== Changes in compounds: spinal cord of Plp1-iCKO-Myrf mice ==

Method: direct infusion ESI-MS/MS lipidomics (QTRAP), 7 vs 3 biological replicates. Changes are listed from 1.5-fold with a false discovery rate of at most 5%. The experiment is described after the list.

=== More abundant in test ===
name,fold change,replicates agreeing,q
DSM 16:0,3.6×,6/6,0.003
DSM 24:0,3.3×,6/6,0.002
PS O-40:4,3.3×,7/7,0.004
PE 34:3,2.6×,6/7,0.04
PA 40:6,2.3×,7/7,0.02
PE 36:5,2.1×,7/7,5e-05
SM 18:1;O2/16:0,1.9×,7/7,6e-05
PE O-34:3,1.8×,7/7,0.03
PC 36:5,1.7×,7/7,0.04
PC 36:3,1.6×,7/7,0.02
PC O-36:4,1.5×,7/7,0.03

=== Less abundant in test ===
metabolite,fold change,replicates agreeing,q
PA 38:2,11×,7/7,5e-07
PE O-38:1,9×,7/7,2e-08
PE O-38:2,8.8×,7/7,4e-10
PE O-40:2,8.5×,7/7,4e-07
PA 32:0,8.5×,7/7,0.005
LPE 20:1,8.3×,7/7,1e-05
PE 38:2,7.3×,7/7,7e-09
PE O-40:3,7.2×,7/7,8e-07
PC 38:2,7.1×,7/7,3e-06
PS 38:1,7.1×,7/7,1e-08
PE O-38:3,6.9×,7/7,4e-10
PS 34:0,6.7×,7/7,0.002
PS O-38:2,5.8×,7/7,7e-05
PE 40:2,5.4×,7/7,1e-05
PC O-38:3,5.2×,7/7,1e-05
PC O-38:2,5×,7/7,3e-07
PA 34:1,4.7×,7/7,1e-08
PC O-40:3,4.7×,7/7,6e-05
PS 38:2,4.6×,7/7,1e-08
LPC 20:1,4.5×,6/6,0.0009
PE 38:1,4.5×,7/7,7e-09
PE 40:5,4.2×,7/7,0.002
PE O-36:0,4.1×,3/3,0.01
PE O-36:1,4×,7/7,9e-09
PC O-34:2,3.9×,7/7,3e-07
PC O-40:2,3.8×,7/7,0.0004
PA 38:5,3.8×,7/7,0.005
PS O-40:2,3.6×,7/7,0.03
LPE 20:0,3.5×,3/3,0.04
SM 18:1;O2/22:1,3.3×,7/7,8e-05
PC O-36:2,3.3×,7/7,9e-07
PC 38:1,3.3×,7/7,2e-07
PA 36:4,2.8×,6/6,0.03
PE O-34:2,2.8×,7/7,4e-07
PC 40:2,2.6×,7/7,9e-05
PS O-38:1,2.6×,7/7,4e-05
PE O-36:2,2.5×,7/7,3e-06
PE O-34:1,2.5×,7/7,4e-07
PC 44:11,2.5×,5/5,0.04
PC 42:9,2.5×,7/7,0.0002
PA 36:2,2.4×,7/7,0.0001
PC 44:2,2.4×,7/7,0.004
PI 40:5,2.4×,7/7,0.02
PE 40:8,2.4×,7/7,7e-05
PE 40:3,2.3×,7/7,0.005
PS 42:7,2.2×,7/7,0.02
PS O-34:1,2.2×,7/7,0.03
PI 38:1,2.1×,7/7,0.03
PE 42:9,2.1×,7/7,0.008
PE O-40:4,2×,7/7,0.0006
PA 38:4,2×,7/7,0.004
PE 42:7,2×,7/7,0.0009
PE O-40:5,2×,7/7,1e-05
PE 42:5,1.9×,7/7,0.02
PI 38:5,1.8×,7/7,0.0001
PC 42:7,1.7×,7/7,0.004
PC O-38:1,1.7×,7/7,0.002
PS 40:2,1.7×,7/7,0.03
PC O-36:3,1.7×,7/7,0.03
PC 42:5,1.7×,7/7,0.03
SM 18:1;O2/24:1,1.6×,7/7,0.04
PC 36:2,1.6×,7/7,0.0003
PC 42:2,1.6×,7/7,0.02
PE O-38:4,1.6×,7/7,0.0003
PE O-36:3,1.6×,7/7,0.01
PC 40:5,1.6×,7/7,0.04
PC O-36:1,1.5×,7/7,0.002
PE O-40:6,1.5×,7/7,0.0005
PE 36:1,1.5×,7/7,0.0004

The two groups: Cre-positive (Myrf loss) vs Cre-negative, 24 weeks after tamoxifen. Tamoxifen-induced Cre in mature oligodendrocytes of Plp1-iCKO-Myrf mice deletes Myrf. Myrf is the transcription factor that keeps myelin genes on, so its loss triggers demyelination that is later followed by remyelination. This comparison is the latest time point studied. It sets whole spinal cords of Cre-positive mice against Cre-negative tamoxifen-treated controls, both on control chow.

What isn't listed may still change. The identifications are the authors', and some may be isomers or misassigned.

Ether-linked PE species such as PE O-38:1, O-38:2 and O-40:2 are still several-fold lower at this late time. The dihydrosphingomyelins DSM 16:0 and DSM 24:0 are among the few species that rise.